# Yarrowia lipolytica N7BM, Note:Similar to N7BM NADH dehydrogenase [ubiquinone] 1 alpha subcomplex subunit N7BM (Yarrowia lipolytica (strain CLIB 122 / E 150)) [YALI_ATCC20460_B000220.1]

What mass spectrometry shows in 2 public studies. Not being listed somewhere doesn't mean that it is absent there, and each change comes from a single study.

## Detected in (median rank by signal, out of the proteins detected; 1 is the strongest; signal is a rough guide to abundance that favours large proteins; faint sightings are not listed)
• cultured cells: #880 of 4300 (2 studies, 410 to 1400)

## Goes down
• Yarrowia lipolytica W29 cells in a time-course culture; 29 h vs 8 h: 1.7-fold (n=2)
• Yarrowia lipolytica W29 cells in a time-course culture; 50 h vs 8 h: 1.9-fold (n=3)